# At3g47630 – Phosphatidate cytidylyltransferase, mitochondrial in Arabidopsis thaliana

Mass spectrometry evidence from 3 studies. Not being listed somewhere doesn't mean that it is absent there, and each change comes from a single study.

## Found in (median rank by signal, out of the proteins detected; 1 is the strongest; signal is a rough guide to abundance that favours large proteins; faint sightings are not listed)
* seed	rank 3700 of 7800 (1 study)
* whole plant	rank 7000 of 10000 (1 study)

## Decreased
* carbon starvation vs control with carbon, in atg5 knockout, in Arabidopsis thaliana plants: 2-fold (n=4)
* carbon starvation vs control with carbon, in atg7 knockout, in Arabidopsis thaliana plants: 2-fold (n=4)
* carbon starvation vs control with carbon, in atg8 nine-gene mutant, in Arabidopsis thaliana plants: 1.7-fold (n=4)